Saccharomyces cerevisiae MRPL6 (Large ribosomal subunit protein uL6m)

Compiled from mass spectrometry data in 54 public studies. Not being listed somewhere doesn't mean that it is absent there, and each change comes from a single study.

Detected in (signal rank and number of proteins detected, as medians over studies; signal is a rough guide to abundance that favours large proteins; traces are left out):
  cultured cells [rank 1700 of 3700 (42 studies, middle half 1400 to 2100)]
  meiotic cells [rank 1500 of 2600 (1 study)]

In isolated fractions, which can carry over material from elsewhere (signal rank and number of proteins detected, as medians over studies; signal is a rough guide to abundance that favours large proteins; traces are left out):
  cultured cells, mitochondria [rank 290 of 2000 (6 studies, 190 to 480)]
  cultured cells, nucleus [rank 700 of 3300 (1 study)]
  cultured cells, 3,000 g pellet [rank 1000 of 3900 (1 study)]

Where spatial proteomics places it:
  mitochondrion [yeast cells]

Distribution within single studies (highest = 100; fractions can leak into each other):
  fractions of cultured cells: 3,000 g pellet 100, 1,000 g pellet 75, 6,000 g pellet 25

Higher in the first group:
  Saccharomyces cerevisiae cells; ethanol vs glucose as carbon source, wild type: 1.7-fold (n=4)
  whole cells of Saccharomyces cerevisiae strain BY4741; oleate vs glucose as carbon source: 1.9-fold (n=4)

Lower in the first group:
  Saccharomyces cerevisiae chemostat cultures at dilution rate 0.2 per hour; nitrogen limitation (C/N 30) vs carbon limitation: 1.8-fold (n=2)
  Saccharomyces cerevisiae chemostat cultures at dilution rate 0.2 per hour; nitrogen limitation (C/N 50) vs carbon limitation: 2.3-fold (n=2)
  Saccharomyces cerevisiae chemostat cultures at dilution rate 0.2 per hour; nitrogen limitation (C/N 115) vs carbon limitation: 2.3-fold (n=2)
  diploid SK1 budding yeast cells; 10 h vs 0 h in sporulation medium: 1.6-fold (n=3)
  mitochondria isolated from Saccharomyces cerevisiae YPH499 cells; 37 °C vs 23 °C in wild type: 1.8-fold (n=4)

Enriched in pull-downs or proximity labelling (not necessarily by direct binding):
  cobalt-affinity pull-downs from UV-irradiated Saccharomyces cerevisiae W303 cells; His-Hsp90-Bpa pull-down vs untagged strain pull-down: quantified only in Hsp90-Bpa (n=3)
  TAP pull-downs from Saccharomyces cerevisiae BY4741 cells grown in YPD; Prp43-TAP pull-down vs untagged control pull-down: 27-fold (n=4)
  anti-FLAG pull-downs from Saccharomyces cerevisiae cells; FLAG-tagged Jlp2 pull-down vs HA-tagged Jlp2 control: 15-fold (n=4)
  anti-FLAG pull-downs from lysed mitochondria of Saccharomyces cerevisiae; Phb2-FLAG pull-down vs untagged wild-type control, LDS elution: 4.9-fold (n=3)